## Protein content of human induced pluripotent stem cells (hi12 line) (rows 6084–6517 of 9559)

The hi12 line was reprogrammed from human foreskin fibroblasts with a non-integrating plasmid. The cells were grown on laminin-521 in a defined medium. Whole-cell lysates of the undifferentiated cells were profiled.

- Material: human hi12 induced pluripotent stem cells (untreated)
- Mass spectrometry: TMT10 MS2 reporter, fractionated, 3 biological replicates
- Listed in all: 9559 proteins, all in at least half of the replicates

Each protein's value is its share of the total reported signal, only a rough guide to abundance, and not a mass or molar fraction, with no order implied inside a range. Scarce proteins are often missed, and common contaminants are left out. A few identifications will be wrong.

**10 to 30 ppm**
- ABCB10 ATP-binding cassette sub-family B member 10, mitochondrial [Q9NRK6]
- ABL2 Tyrosine-protein kinase ABL2 [P42684]
- ACSM3 Acyl-coenzyme A synthetase ACSM3, mitochondrial [Q53FZ2]
- ACTR1B Beta-centractin [P42025]
- ACVR1 Activin receptor type-1 [Q04771]
- ACVR2B Activin receptor type-2B [Q13705]
- ADAMTS4 A disintegrin and metalloproteinase with thrombospondin motifs 4 [O75173]
- ADSS1 Adenylosuccinate synthetase isozyme 1 [Q8N142]
- AFTPH Aftiphilin [Q6ULP2]
- AKAP11 A-kinase anchor protein 11 [Q9UKA4]
- AKT1S1 Proline-rich AKT1 substrate 1 [Q96B36]
- AKT3 RAC-gamma serine/threonine-protein kinase [Q9Y243]
- ALPK3 Alpha-protein kinase 3 [Q96L96]
- AMBRA1 Activating molecule in BECN1-regulated autophagy protein 1 [Q9C0C7]
- AMFR E3 ubiquitin-protein ligase AMFR [Q9UKV5]
- AMPH Amphiphysin [P49418]
- ANAPC10 Anaphase-promoting complex subunit 10 [Q9UM13]
- ANKRD35 Ankyrin repeat domain-containing protein 35 [Q8N283]
- ANKRD46 Ankyrin repeat domain-containing protein 46 [Q86W74]
- AP3B2 AP-3 complex subunit beta-2 [Q13367]
- AP3M2 AP-3 complex subunit mu-2 [P53677]
- AP4B1 AP-4 complex subunit beta-1 [Q9Y6B7]
- AP5M1 AP-5 complex subunit mu-1 [Q9H0R1]
- ARHGAP28 Rho GTPase-activating protein 28 [Q9P2N2]
- ARHGEF19 Rho guanine nucleotide exchange factor 19 [Q8IW93]
- ARL15 ADP-ribosylation factor-like protein 15 [Q9NXU5]
- ARL6IP6 ADP-ribosylation factor-like protein 6-interacting protein 6 [Q8N6S5]
- ASAP2 Arf-GAP with SH3 domain, ANK repeat and PH domain-containing protein 2 [O43150]
- ASRGL1 Isoaspartyl peptidase/L-asparaginase [Q7L266]
- ATAT1 Alpha-tubulin N-acetyltransferase 1 [Q5SQI0]
- ATF1 Cyclic AMP-dependent transcription factor ATF-1 [P18846]
- ATG12 Ubiquitin-like protein ATG12 [O94817]
- ATP13A3 Polyamine-transporting ATPase 13A3 [Q9H7F0]
- ATP1A2 Sodium/potassium-transporting ATPase subunit alpha-2 [P50993]
- ATP6V1F V-type proton ATPase subunit F [Q16864]
- B3GAT3 Galactosylgalactosylxylosylprotein 3-beta-glucuronosyltransferase 3 [O94766]
- B3GNT7 UDP-GlcNAc:betaGal beta-1,3-N-acetylglucosaminyltransferase 7 [Q8NFL0]
- BBC3 Bcl-2-binding component 3, isoforms 1/2 [Q9BXH1]
- BCL2L12 Bcl-2-like protein 12 [Q9HB09]
- BET1 BET1 homolog [O15155]
- BIN3 Bridging integrator 3 [Q9NQY0]
- BLTP1 Bridge-like lipid transfer protein family member 1 [Q2LD37]
- BMP2K BMP-2-inducible protein kinase [Q9NSY1]
- C11orf54 Ester hydrolase C11orf54 [Q9H0W9]
- C16orf87 UPF0547 protein C16orf87 [Q6PH81]
- C1orf122 Uncharacterized protein C1orf122 [Q6ZSJ8]
- C1RL Complement C1r subcomponent-like protein [Q9NZP8]
- C8orf82 UPF0598 protein C8orf82 [Q6P1X6]
- CACUL1 CDK2-associated and cullin domain-containing protein 1 [Q86Y37]
- CALB2 Calretinin [P22676]
- CAMK1 Calcium/calmodulin-dependent protein kinase type 1 [Q14012]
- CASP2 Caspase-2 [P42575]
- CASP8 Caspase-8 [Q14790]
- CBR4 3-oxoacyl-[acyl-carrier-protein] reductase [Q8N4T8]
- CCDC117 Coiled-coil domain-containing protein 117 [Q8IWD4]
- CCDC14 Coiled-coil domain-containing protein 14 [Q49A88]
- CCDC18 Coiled-coil domain-containing protein 18 [Q5T9S5]
- CCDC28A Coiled-coil domain-containing protein 28A [Q8IWP9]
- CCNL2 Cyclin-L2 [Q96S94]
- CCNY Cyclin-Y [Q8ND76]
- CD59 CD59 glycoprotein [P13987]
- CDC25A M-phase inducer phosphatase 1 [P30304]
- CDCA7 Cell division cycle-associated protein 7 [Q9BWT1]
- CDIP1 Cell death-inducing p53-target protein 1 [Q9H305]
- CDR2 Cerebellar degeneration-related protein 2 [Q01850]
- CENPK Centromere protein K [Q9BS16]
- CENPQ Centromere protein Q [Q7L2Z9]
- CENPS Centromere protein S [Q8N2Z9]
- CEP83 Centrosomal protein of 83 kDa [Q9Y592]
- CEP95 Centrosomal protein of 95 kDa [Q96GE4]
- CFAP36 Cilia- and flagella-associated protein 36 [Q96G28]
- CHD3 Chromodomain-helicase-DNA-binding protein 3 [Q12873]
- CHD9 Chromodomain-helicase-DNA-binding protein 9 [Q3L8U1]
- CHPF2 Chondroitin sulfate glucuronyltransferase [Q9P2E5]
- CHST4 Carbohydrate sulfotransferase 4 [Q8NCG5]
- CINP Cyclin-dependent kinase 2-interacting protein [Q9BW66]
- CLN5 Bis(monoacylglycero)phosphate synthase CLN5 [O75503]
- CNTRL Centriolin [Q7Z7A1]
- COL4A1 Collagen alpha-1(IV) chain [P02462]
- COMMD7 COMM domain-containing protein 7 [Q86VX2]
- COX20 Cytochrome c oxidase assembly protein COX20, mitochondrial [Q5RI15]
- CRAT Carnitine O-acetyltransferase [P43155]
- CSNK1D Casein kinase I isoform delta [P48730]
- CSPP1 Centrosome and spindle pole-associated protein 1 [Q1MSJ5]
- CTBS Di-N-acetylchitobiase [Q01459]
- CUSTOS Protein CUSTOS [Q96C57]
- CUTC Copper homeostasis protein cutC homolog [Q9NTM9]
- CXXC5 CXXC-type zinc finger protein 5 [Q7LFL8]
- D2HGDH D-2-hydroxyglutarate dehydrogenase, mitochondrial [Q8N465]
- DCAF12L1 DDB1- and CUL4-associated factor 12-like protein 1 [Q5VU92]
- DCAF16 DDB1- and CUL4-associated factor 16 [Q9NXF7]
- DCTPP1 dCTP pyrophosphatase 1 [Q9H773]
- DENND1A DENN domain-containing protein 1A [Q8TEH3]
- DENND5B DENN domain-containing protein 5B [Q6ZUT9]
- DEPDC5 GATOR1 complex protein DEPDC5 [O75140]
- DGLUCY D-glutamate cyclase, mitochondrial [Q7Z3D6]
- DMAC1 Distal membrane-arm assembly complex protein 1 [Q96GE9]
- DNAJC25 DnaJ homolog subfamily C member 25 [Q9H1X3]
- DOT1L Histone-lysine N-methyltransferase, H3 lysine-79 specific [Q8TEK3]
- DPH7 Diphthine methyltransferase [Q9BTV6]
- DPY19L3 Protein C-mannosyl-transferase DPY19L3 [Q6ZPD9]
- DPY30 Protein dpy-30 homolog [Q9C005]
- DUSP11 RNA/RNP complex-1-interacting phosphatase [O75319]
- DYNC2LI1 Cytoplasmic dynein 2 light intermediate chain 1 [Q8TCX1]
- EAF1 ELL-associated factor 1 [Q96JC9]
- EBAG9 Receptor-binding cancer antigen expressed on SiSo cells [O00559]
- EBPL Emopamil-binding protein-like [Q9BY08]
- EDEM3 ER degradation-enhancing alpha-mannosidase-like protein 3 [Q9BZQ6]
- EEIG2 EEIG family member 2 [Q5T8I3]
- ELMO3 Engulfment and cell motility protein 3 [Q96BJ8]
- EME1 Structure-specific endonuclease subunit EME1 [Q96AY2]
- ENDOG Endonuclease G, mitochondrial [Q14249]
- ENO3 Beta-enolase [P13929]
- EPHA7 Ephrin type-A receptor 7 [Q15375]
- EPHB2 Ephrin type-B receptor 2 [P29323]
- ERBB3 Receptor tyrosine-protein kinase erbB-3 [P21860]
- ERICH1 Glutamate-rich protein 1 [Q86X53]
- ERVK3-1 Endogenous retrovirus group K3 member 1 [Q96A10]
- ETAA1 Ewing's tumor-associated antigen 1 [Q9NY74]
- FAM204A Protein FAM204A [Q9H8W3]
- FAM210A Protein FAM210A [Q96ND0]
- FAM234B Protein FAM234B [A2RU67]
- FAM32A Protein FAM32A [Q9Y421]
- FAM83H Protein FAM83H [Q6ZRV2]
- FARP2 FERM, ARHGEF and pleckstrin domain-containing protein 2 [O94887]
- FBN1 Fibrillin-1 [P35555]
- FBXL19 F-box/LRR-repeat protein 19 [Q6PCT2]
- FEM1C Protein fem-1 homolog C [Q96JP0]
- FGD1 FYVE, RhoGEF and PH domain-containing protein 1 [P98174]
- FGD5 FYVE, RhoGEF and PH domain-containing protein 5 [Q6ZNL6]
- FHDC1 FH2 domain-containing protein 1 [Q9C0D6]
- FKBPL FK506-binding protein-like [Q9UIM3]
- FOXD3 Forkhead box protein D3 [Q9UJU5]
- FOXJ3 Forkhead box protein J3 [Q9UPW0]
- FPGT Fucose-1-phosphate guanylyltransferase [O14772]
- FUT11 GDP-fucose protein O-fucosyltransferase 4 [Q495W5]
- FZD3 Frizzled-3 [Q9NPG1]
- GALNS N-acetylgalactosamine-6-sulfatase [P34059]
- GALNT12 Polypeptide N-acetylgalactosaminyltransferase 12 [Q8IXK2]
- GDAP1L1 Ganglioside-induced differentiation-associated protein 1-like 1 [Q96MZ0]
- GGNBP2 Gametogenetin-binding protein 2 [Q9H3C7]
- GHDC GH3 domain-containing protein [Q8N2G8]
- GID8 Glucose-induced degradation protein 8 homolog [Q9NWU2]
- GKAP1 G kinase-anchoring protein 1 [Q5VSY0]
- GLIPR2 Golgi-associated plant pathogenesis-related protein 1 [Q9H4G4]
- GNPTG N-acetylglucosamine-1-phosphotransferase subunit gamma [Q9UJJ9]
- GOLT1B Vesicle transport protein GOT1B [Q9Y3E0]
- GORAB RAB6-interacting golgin [Q5T7V8]
- GORASP1 Golgi reassembly-stacking protein 1 [Q9BQQ3]
- GOSR2 Golgi SNAP receptor complex member 2 [A0A1X7SBU8]
- GPATCH2 G patch domain-containing protein 2 [Q9NW75]
- GPBP1L1 Vasculin-like protein 1 [Q9HC44]
- GSDME Gasdermin-E [O60443]
- GTPBP8 GTP-binding protein 8 [Q8N3Z3]
- H2AC21 Histone H2A type 2-B [Q8IUE6]
- HES2 Transcription factor HES-2 [Q9Y543]
- HLA-DQB1 HLA class II histocompatibility antigen, DQ beta 1 chain [P01920]
- HPGD 15-hydroxyprostaglandin dehydrogenase [NAD(+)] [P15428]
- HSCB Iron-sulfur cluster co-chaperone protein HscB [Q8IWL3]
- HSD17B11 Estradiol 17-beta-dehydrogenase 11 [Q8NBQ5]
- ICAM1 Intercellular adhesion molecule 1 [P05362]
- IFRD2 Interferon-related developmental regulator 2 [Q12894]
- IFT70A/IFT70B Intraflagellar transport protein 70A [Q86WT1]
- IFT88 Intraflagellar transport protein 88 homolog [Q13099]
- IGFBP7 Insulin-like growth factor-binding protein 7 [Q16270]
- IMPDH1 Inosine-5'-monophosphate dehydrogenase 1 [P20839]
- INO80E INO80 complex subunit E [Q8NBZ0]
- IPMK Inositol polyphosphate multikinase [Q8NFU5]
- IRAK4 Interleukin-1 receptor-associated kinase 4 [Q9NWZ3]
- ISOC2 Isochorismatase domain-containing protein 2 [Q96AB3]
- ITPKC Inositol-trisphosphate 3-kinase C [Q96DU7]
- JAM3 Junctional adhesion molecule C [Q9BX67]
- KCTD12 BTB/POZ domain-containing protein KCTD12 [Q96CX2]
- KDM8 Bifunctional peptidase and arginyl-hydroxylase JMJD5 [Q8N371]
- KIAA0586 Protein TALPID3 [Q9BVV6]
- KIAA1586 E3 SUMO-protein ligase KIAA1586 [Q9HCI6]
- KIF18B Kinesin-like protein KIF18B [Q86Y91]
- KIFAP3 Kinesin-associated protein 3 [Q92845]
- KLF16 Krueppel-like factor 16 [Q9BXK1]
- KLHL11 Kelch-like protein 11 [Q9NVR0]
- KLRG2 Killer cell lectin-like receptor subfamily G member 2 [A4D1S0]
- L3MBTL3 Lethal(3)malignant brain tumor-like protein 3 [Q96JM7]
- LAGE3 EKC/KEOPS complex subunit LAGE3 [Q14657]
- LARP1B La-related protein 1B [Q659C4]
- LARP6 La-related protein 6 [Q9BRS8]
- LDB1 LIM domain-binding protein 1 [Q86U70]
- LGALS8 Galectin-8 [O00214]
- LIG4 DNA ligase 4 [P49917]
- LONP2 Lon protease homolog 2, peroxisomal [Q86WA8]
- LRATD2 Protein LRATD2 [Q96KN1]
- LRP6 Low-density lipoprotein receptor-related protein 6 [O75581]
- LRP8 Low-density lipoprotein receptor-related protein 8 [Q14114]
- LXN Latexin [Q9BS40]
- LYRM4 LYR motif-containing protein 4 [Q9HD34]
- LZTS3 Leucine zipper putative tumor suppressor 3 [O60299]
- MAN1A2 Mannosyl-oligosaccharide 1,2-alpha-mannosidase IB [O60476]
- MARCHF6 E3 ubiquitin-protein ligase MARCHF6 [O60337]
- MATN2 Matrilin-2 [O00339]
- MBLAC2 Acyl-coenzyme A thioesterase MBLAC2 [Q68D91]
- MED13L Mediator of RNA polymerase II transcription subunit 13-like [Q71F56]
- MED22 Mediator of RNA polymerase II transcription subunit 22 [Q15528]
- MEF2D Myocyte-specific enhancer factor 2D [Q14814]
- METTL15 12S rRNA N(4)-cytidine methyltransferase METTL15 [A6NJ78]
- METTL21A Protein N-lysine methyltransferase METTL21A [Q8WXB1]
- MGAT5 Alpha-1,6-mannosylglycoprotein 6-beta-N-acetylglucosaminyltransferase A [Q09328]
- MIEF1 Mitochondrial dynamics protein MIEF1 [Q9NQG6]
- MIPOL1 Mirror-image polydactyly gene 1 protein [Q8TD10]
- MKNK1 MAP kinase-interacting serine/threonine-protein kinase 1 [Q9BUB5]
- MLST8 Target of rapamycin complex subunit LST8 [Q9BVC4]
- MRM1 rRNA methyltransferase 1, mitochondrial [Q6IN84]
- MRM2 rRNA methyltransferase 2, mitochondrial [Q9UI43]
- MRPL18 Large ribosomal subunit protein uL18m [Q9H0U6]
- MRPL23 Large ribosomal subunit protein uL23m [Q16540]
- MRPL33 Large ribosomal subunit protein bL33m [O75394]
- MRPL57 Large ribosomal subunit protein mL63 [Q9BQC6]
- MRPS28 Small ribosomal subunit protein bS1m [Q9Y2Q9]
- MT1H Metallothionein-1H [P80294]
- MTRF1 Peptide chain release factor 1, mitochondrial [O75570]
- MYL9 Myosin regulatory light polypeptide 9 [P24844]
- MYO19 Unconventional myosin-XIX [Q96H55]
- MYO9A Unconventional myosin-IXa [B2RTY4]
- NCKAP5L Nck-associated protein 5-like [Q9HCH0]
- NCOA3 Nuclear receptor coactivator 3 [Q9Y6Q9]
- NDE1 Nuclear distribution protein nudE homolog 1 [Q9NXR1]
- NDST1 Bifunctional heparan sulfate N-deacetylase/N-sulfotransferase 1 [P52848]
- NDUFA3 NADH dehydrogenase [ubiquinone] 1 alpha subcomplex subunit 3 [O95167]
- NDUFAF3 NADH dehydrogenase [ubiquinone] 1 alpha subcomplex assembly factor 3 [Q9BU61]
- NDUFV3 NADH dehydrogenase [ubiquinone] flavoprotein 3, mitochondrial [P56181]
- NEFL Neurofilament light polypeptide [P07196]
- NEMP1 Nuclear envelope integral membrane protein 1 [O14524]
- NFKB1 Nuclear factor NF-kappa-B p105 subunit [P19838]
- NGRN Neugrin [Q9NPE2]
- NOVA1 RNA-binding protein Nova-1 [P51513]
- NRM Nurim [Q8IXM6]
- NTS Neurotensin/neuromedin N [P30990]
- NUBPL Iron-sulfur cluster transfer protein NUBPL [Q8TB37]
- NUDT1 Oxidized purine nucleoside triphosphate hydrolase [P36639]
- NXT2 NTF2-related export protein 2 [Q9NPJ8]
- OGFOD2 2-oxoglutarate and iron-dependent oxygenase domain-containing protein 2 [Q6N063]
- OMA1 Metalloendopeptidase OMA1, mitochondrial [Q96E52]
- PDK2 [Pyruvate dehydrogenase (acetyl-transferring)] kinase isozyme 2, mitochondrial [Q15119]
- PFDN4 Prefoldin subunit 4 [Q9NQP4]
- PGAM2 Phosphoglycerate mutase 2 [P15259]
- PIAS3 E3 SUMO-protein ligase PIAS3 [Q9Y6X2]
- PIF1 ATP-dependent DNA helicase PIF1 [Q9H611]
- PIP5K1C Phosphatidylinositol 4-phosphate 5-kinase type-1 gamma [O60331]
- PLCB2 1-phosphatidylinositol 4,5-bisphosphate phosphodiesterase beta-2 [Q00722]
- PLEKHJ1 Pleckstrin homology domain-containing family J member 1 [Q9NW61]
- PLPP5 Phospholipid phosphatase 5 [Q8NEB5]
- PLPPR3 Phospholipid phosphatase-related protein type 3 [Q6T4P5]
- PLSCR1 Phospholipid scramblase 1 [O15162]
- PLSCR3 Phospholipid scramblase 3 [Q9NRY6]
- PLTP Phospholipid transfer protein [P55058]
- PNPLA4 Patatin-like phospholipase domain-containing protein 4 [P41247]
- POLE4 DNA polymerase epsilon subunit 4 [Q9NR33]
- POLL DNA polymerase lambda [Q9UGP5]
- PPM1E Protein phosphatase 1E [Q8WY54]
- PPP1CC Serine/threonine-protein phosphatase PP1-gamma catalytic subunit [P36873]
- PPP1R11 E3 ubiquitin-protein ligase PPP1R11 [O60927]
- PPP1R35 Protein phosphatase 1 regulatory subunit 35 [Q8TAP8]
- PPP1R37 Protein phosphatase 1 regulatory subunit 37 [O75864]
- PPP2CA Serine/threonine-protein phosphatase 2A catalytic subunit alpha isoform [P67775]
- PPP2R3B Serine/threonine-protein phosphatase 2A regulatory subunit B'' subunit beta [Q9Y5P8]
- PPP3CB Serine/threonine-protein phosphatase 2B catalytic subunit beta isoform [P16298]
- PRKACB cAMP-dependent protein kinase catalytic subunit beta [P22694]
- PRMT6 Protein arginine N-methyltransferase 6 [Q96LA8]
- PRUNE2 Protein prune homolog 2 [Q8WUY3]
- PSEN1 Presenilin-1 [P49768]
- PSMG4 Proteasome assembly chaperone 4 [Q5JS54]
- PTCD2 Pentatricopeptide repeat-containing protein 2, mitochondrial [Q8WV60]
- PTDSS2 Phosphatidylserine synthase 2 [Q9BVG9]
- PTOV1 Prostate tumor-overexpressed gene 1 protein [Q86YD1]
- PTPRA Receptor-type tyrosine-protein phosphatase alpha [P18433]
- PTPRD Receptor-type tyrosine-protein phosphatase delta [P23468]
- PTTG1IP Pituitary tumor-transforming gene 1 protein-interacting protein [P53801]
- PUSL1 tRNA pseudouridine synthase-like 1 [Q8N0Z8]
- PYGO2 Pygopus homolog 2 [Q9BRQ0]
- R3HDM2 R3H domain-containing protein 2 [Q9Y2K5]
- RAB20 Ras-related protein Rab-20 [Q9NX57]
- RAB30 Ras-related protein Rab-30 [Q15771]
- RAB3C Ras-related protein Rab-3C [Q96E17]
- RAB3IP Rab-3A-interacting protein [Q96QF0]
- RASGRP2 RAS guanyl-releasing protein 2 [Q7LDG7]
- RBMS2 RNA-binding motif, single-stranded-interacting protein 2 [Q15434]
- RCCD1 RCC1 domain-containing protein 1 [A6NED2]
- REEP3 Receptor expression-enhancing protein 3 [Q6NUK4]
- REEP4 Receptor expression-enhancing protein 4 [Q9H6H4]
- RELL1 RELT-like protein 1 [Q8IUW5]
- RGL2 Ral guanine nucleotide dissociation stimulator-like 2 [O15211]
- RHOB Rho-related GTP-binding protein RhoB [P62745]
- RIPOR1 Rho family-interacting cell polarization regulator 1 [Q6ZS17]
- RMC1 Regulator of MON1-CCZ1 complex [Q96DM3]
- RNASET2 Ribonuclease T2 [O00584]
- RNF126 E3 ubiquitin-protein ligase RNF126 [Q9BV68]
- RNF13 E3 ubiquitin-protein ligase RNF13 [O43567]
- RNF130 E3 ubiquitin-protein ligase RNF130 [Q86XS8]
- RNF138 E3 ubiquitin-protein ligase RNF138 [Q8WVD3]
- RNF167 E3 ubiquitin-protein ligase RNF167 [Q9H6Y7]
- RNF168 E3 ubiquitin-protein ligase RNF168 [Q8IYW5]
- RNF41 E3 ubiquitin-protein ligase NRDP1 [Q9H4P4]
- RNF8 E3 ubiquitin-protein ligase RNF8 [O76064]
- RPP25L Ribonuclease P protein subunit p25-like protein [Q8N5L8]
- RPS6KA4 Ribosomal protein S6 kinase alpha-4 [O75676]
- RPS6KC1 Ribosomal protein S6 kinase delta-1 [Q96S38]
- RSL24D1 Probable ribosome biogenesis protein RLP24 [Q9UHA3]
- SAR1B Small COPII coat GTPase SAR1B [Q9Y6B6]
- SCAMP2 Secretory carrier-associated membrane protein 2 [O15127]
- SCAMP4 Secretory carrier-associated membrane protein 4 [Q969E2]
- SCFD2 Sec1 family domain-containing protein 2 [Q8WU76]
- SCLT1 Sodium channel and clathrin linker 1 [Q96NL6]
- SDC4 Syndecan-4 [P31431]
- SELENOK Selenoprotein K [Q9Y6D0]
- SELENOW Selenoprotein W [P63302]
- SENP1 Sentrin-specific protease 1 [Q9P0U3]
- SENP2 Sentrin-specific protease 2 [Q9HC62]
- SEZ6L2 Seizure 6-like protein 2 [A0A087WYL5]
- SFT2D3 Vesicle transport protein SFT2C [Q587I9]
- SH2D3A SH2 domain-containing protein 3A [Q9BRG2]
- SH3RF1 E3 ubiquitin-protein ligase SH3RF1 [Q7Z6J0]
- SHQ1 Protein SHQ1 homolog [Q6PI26]
- SIGIRR Single Ig IL-1-related receptor [Q6IA17]
- SLC26A6 Solute carrier family 26 member 6 [Q9BXS9]
- SLC27A3 Long-chain fatty acid transport protein 3 [Q5K4L6]
- SLC27A6 Long-chain fatty acid transport protein 6 [Q9Y2P4]
- SLC33A1 Acetyl-coenzyme A transporter 1 [O00400]
- SLC35A4 SLC35A4 upstream open reading frame protein [L0R6Q1]
- SLC35F6 Solute carrier family 35 member F6 [Q8N357]
- SLC38A9 Neutral amino acid transporter 9 [Q8NBW4]
- SLC39A11 Zinc transporter ZIP11 [Q8N1S5]
- SLC43A2 Large neutral amino acids transporter small subunit 4 [Q8N370]
- SLC43A3 Equilibrative nucleobase transporter 1 [Q8NBI5]
- SLC7A8 Large neutral amino acids transporter small subunit 2 [Q9UHI5]
- SLX4 Structure-specific endonuclease subunit SLX4 [Q8IY92]
- SMAD5 Mothers against decapentaplegic homolog 5 [Q99717]
- SMAP2 Stromal membrane-associated protein 2 [Q8WU79]
- SNAPC3 snRNA-activating protein complex subunit 3 [Q92966]
- SNRNP48 U11/U12 small nuclear ribonucleoprotein 48 kDa protein [Q6IEG0]
- SOX15 Transcription factor SOX-15 [O60248]
- SPP1 Osteopontin [P10451]
- SPR Sepiapterin reductase [P35270]
- SS18 Protein SSXT [Q15532]
- STIM1 Stromal interaction molecule 1 [Q13586]
- STIM2 Stromal interaction molecule 2 [Q9P246]
- STK35 Serine/threonine-protein kinase 35 [Q8TDR2]
- STYX Serine/threonine/tyrosine-interacting protein [Q8WUJ0]
- SURF2 Surfeit locus protein 2 [Q15527]
- SYNGR1 Synaptogyrin-1 [O43759]
- TAF1C TATA box-binding protein-associated factor RNA polymerase I subunit C [Q15572]
- TAF6L TAF6-like RNA polymerase II p300/CBP-associated factor-associated factor 65 kDa subunit 6L [Q9Y6J9]
- TAF8 Transcription initiation factor TFIID subunit 8 [Q7Z7C8]
- TANC1 Protein TANC1 [Q9C0D5]
- TANK TRAF family member-associated NF-kappa-B activator [Q92844]
- TAP1 Antigen peptide transporter 1 [Q03518]
- TBC1D16 TBC1 domain family member 16 [Q8TBP0]
- TBC1D2 TBC1 domain family member 2A [Q9BYX2]
- TCEA2 Transcription elongation factor A protein 2 [Q15560]
- TEK Angiopoietin-1 receptor [Q02763]
- TFAP4 Transcription factor AP-4 [Q01664]
- TFDP1 Transcription factor Dp-1 [Q14186]
- TFDP2 Transcription factor Dp-2 [Q14188]
- TGFBR1 TGF-beta receptor type-1 [P36897]
- THAP11 THAP domain-containing protein 11 [Q96EK4]
- THAP4 Peroxynitrite isomerase THAP4 [Q8WY91]
- THEM6 Protein THEM6 [Q8WUY1]
- TJP3 Tight junction protein ZO-3 [O95049]
- TM7SF2 Delta(14)-sterol reductase TM7SF2 [O76062]
- TMCC1 Transmembrane and coiled-coil domains protein 1 [O94876]
- TMED8 Protein TMED8 [Q6PL24]
- TMEM109 Voltage-gated monoatomic cation channel TMEM109 [Q9BVC6]
- TMEM141 Transmembrane protein 141 [Q96I45]
- TMEM237 Transmembrane protein 237 [Q96Q45]
- TMEM63B Mechanosensitive cation channel TMEM63B [Q5T3F8]
- TMEM65 Transmembrane protein 65 [Q6PI78]
- TMUB1 Transmembrane and ubiquitin-like domain-containing protein 1 [Q9BVT8]
- TNFRSF10B Tumor necrosis factor receptor superfamily member 10B [O14763]
- TNIP1 TNFAIP3-interacting protein 1 [Q15025]
- TNRC6A Trinucleotide repeat-containing gene 6A protein [Q8NDV7]
- TOR4A Torsin-4A [Q9NXH8]
- TPP1 Tripeptidyl-peptidase 1 [O14773]
- TRIM37 E3 ubiquitin-protein ligase TRIM37 [O94972]
- TRMT61A tRNA (adenine(58)-N(1))-methyltransferase catalytic subunit TRMT61A [Q96FX7]
- TRPM7 Transient receptor potential cation channel subfamily M member 7 [Q96QT4]
- TSEN34 tRNA-splicing endonuclease subunit Sen34 [Q9BSV6]
- TSR2 Pre-rRNA-processing protein TSR2 homolog [Q969E8]
- TTC12 Tetratricopeptide repeat protein 12 [Q9H892]
- TTC7A Tetratricopeptide repeat protein 7A [Q9ULT0]
- TTC9C Tetratricopeptide repeat protein 9C [Q8N5M4]
- TTYH3 Protein tweety homolog 3 [Q9C0H2]
- TUBA1A Tubulin alpha-1A chain [Q71U36]
- TXN2 Thioredoxin, mitochondrial [Q99757]
- TXNRD2 Thioredoxin reductase 2, mitochondrial [Q9NNW7]
- UBASH3B Ubiquitin-associated and SH3 domain-containing protein B [Q8TF42]
- UBE2D1/UBE2D4 Ubiquitin-conjugating enzyme E2 D1 [P51668]
- UBE2F NEDD8-conjugating enzyme UBE2F [Q969M7]
- UBE2J1 Ubiquitin-conjugating enzyme E2 J1 [Q9Y385]
- UBXN2A UBX domain-containing protein 2A [P68543]
- VAV3 Guanine nucleotide exchange factor VAV3 [Q9UKW4]
- VGF Neurosecretory protein VGF [O15240]
- VMA22 Vacuolar ATPase assembly protein VMA22 [Q96NT0]
- VPS37C Vacuolar protein sorting-associated protein 37C [A5D8V6]
- VPS72 Vacuolar protein sorting-associated protein 72 homolog [Q15906]
- VTI1A Vesicle transport through interaction with t-SNAREs homolog 1A [Q96AJ9]
- WDR13 WD repeat-containing protein 13 [Q9H1Z4]
- WDR25 WD repeat-containing protein 25 [Q64LD2]
- WDR47 WD repeat-containing protein 47 [O94967]
- WDR54 WD repeat-containing protein 54 [Q9H977]
- WDR83OS PAT complex subunit Asterix [Q9Y284]
- YPEL5 Protein yippee-like 5 [P62699]
- ZBTB1 Zinc finger and BTB domain-containing protein 1 [Q9Y2K1]
- ZBTB2 Zinc finger and BTB domain-containing protein 2 [Q8N680]
- ZBTB21 Zinc finger and BTB domain-containing protein 21 [Q9ULJ3]
- ZBTB9 Zinc finger and BTB domain-containing protein 9 [Q96C00]
- ZC3H6 Zinc finger CCCH domain-containing protein 6 [P61129]
- ZDHHC5 Palmitoyltransferase ZDHHC5 [Q9C0B5]
- ZFP64 Zinc finger protein 64 [Q9NTW7]
- ZFP91 E3 ubiquitin-protein ligase ZFP91 [Q96JP5]
- ZFYVE9 Zinc finger FYVE domain-containing protein 9 [O95405]
- ZGRF1 5'-3' DNA helicase ZGRF1 [Q86YA3]
- ZKSCAN8 Zinc finger protein with KRAB and SCAN domains 8 [Q15776]
- ZMAT4 Zinc finger matrin-type protein 4 [Q9H898]
- ZMYM6 Zinc finger MYM-type protein 6 [O95789]
- ZNF121 Zinc finger protein 121 [P58317]
- ZNF286A Zinc finger protein 286A [Q9HBT8]
- ZNF397 Zinc finger protein 397 [Q8NF99]
- ZNF430 Zinc finger protein 430 [Q9H8G1]
- ZNF518A Zinc finger protein 518A [Q6AHZ1]
- ZNF525 Zinc finger protein 525 [Q8N782]
- ZNF589 Zinc finger protein 589 [Q86UQ0]
- ZNF616 Zinc finger protein 616 [Q08AN1]
- ZNF706 Zinc finger protein 706 [Q9Y5V0]
- ZNF813 Zinc finger protein 813 [Q6ZN06]
- ZRSR2/ZRSR2P1 U2 small nuclear ribonucleoprotein auxiliary factor 35 kDa subunit-related protein 2 [Q15696]
- ZSCAN21 Zinc finger and SCAN domain-containing protein 21 [Q9Y5A6]
- ZZZ3 ZZ-type zinc finger-containing protein 3 [Q8IYH5]